Caenorhabditis elegans RBR-type E3 ubiquitin transferase (ari-1.2)

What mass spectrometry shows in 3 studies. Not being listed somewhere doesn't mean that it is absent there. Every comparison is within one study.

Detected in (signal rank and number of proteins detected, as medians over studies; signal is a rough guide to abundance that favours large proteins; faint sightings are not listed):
whole animal: #1900 of 5500 (2 studies, 1600 to 2300)
embryo: #1300 of 1900 (1 study)

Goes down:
ufd-3 mutant vs wild type — whole Caenorhabditis elegans worms — 1.5x (n=3)